Title: Ras-related protein Rab-8B (Rab8b) in Rattus norvegicus

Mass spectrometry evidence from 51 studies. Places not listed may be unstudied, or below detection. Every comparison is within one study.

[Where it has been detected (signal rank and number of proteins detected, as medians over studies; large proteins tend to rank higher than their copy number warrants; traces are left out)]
* blood  #170 of 1400 (1 study)
* bone marrow mesenchymal stromal cells  #490 of 7300 (1 study)
* cerebral cortex  #700 of 3900 (1 study)
* glomerulus  #940 of 6200 (1 study)
* lung  #1100 of 5100 (3 studies, 1000 to 1700)
* NR8383 cells  #1100 of 3700 (2 studies, 860 to 1400)
* spinal cord  #1400 of 5500 (4 studies, 960 to 4600)
* C6 cells  #780 of 1300 (1 study)
* cultured neuronal cells  #1700 of 6300 (1 study)
* kidney  #1900 of 6200 (4 studies, 1600 to 3500)
* kidney tubules  #1900 of 5900 (1 study)
* hippocampus  #1800 of 4400 (9 studies, middle half 1100 to 2000)
* neocortex  #1700 of 3300 (1 study)
* testis  #2000 of 4200 (2 studies, 1900 to 2100)
* atrial cardiomyocytes  #2100 of 4400 (1 study)
* neurointermediate lobe of pituitary  #2700 of 7400 (2 studies, 1600 to 3800)
* brain  #1900 of 3300 (7 studies, 1100 to 2200)
* spleen  #1800 of 2600 (1 study)
* nucleus accumbens  #2700 of 5900 (2 studies, 1800 to 3600)
* liver  #2200 of 3400 (4 studies, 1600 to 2600)
* cortical neurons  #2500 of 4700 (1 study)
* heart left ventricle  #2200 of 3600 (2 studies, 2200 to 2300)
* frontal cortex  #2700 of 4800 (1 study)
* R28 cells  #2600 of 4200 (1 study)
* spermatids  #2600 of 4200 (1 study)
* medial prefrontal cortex  #2800 of 4500 (1 study)
* heart  #3100 of 5500 (4 studies, 2500 to 3900)
* submandibular gland  #3000 of 4700 (1 study)
* cardiomyocytes  #3500 of 5500 (1 study)

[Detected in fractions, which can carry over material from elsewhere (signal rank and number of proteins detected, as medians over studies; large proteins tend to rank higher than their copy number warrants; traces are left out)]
* brain, synaptic vesicles  #230 of 2300 (2 studies, 20 to 440)

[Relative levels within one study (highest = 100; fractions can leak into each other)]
* lung 100, kidney 45, testis 42, skeletal muscle 22

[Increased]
* angiotumoroids of primary rat breast tumor cells co-cultured with adipose-derived microvascular fragments in low-attachment culture vs spheroids of primary rat breast tumor cells grown in low-attachment culture | angiotumoroid (tumor cells plus microvascular fragments) vs tumor cell spheroid | 2.2× (n=4)
* neonatal rat ventricular myocytes in culture | Tbx18 transduction vs GFP transduction | 1.3× (n=5)

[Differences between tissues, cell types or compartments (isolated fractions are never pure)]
* Rattus norvegicus brain | synaptic vesicle fraction vs synaptosome fraction | 7.3× higher (n=3)
* Rattus norvegicus | tubules vs glomeruli, after ex vivo perifusion | 2.5× lower (n=3)
* Rattus norvegicus | lung vs kidney | 2.1× higher (n=4)
* Rattus norvegicus | leg muscle vs kidney | 1.8× lower (n=4)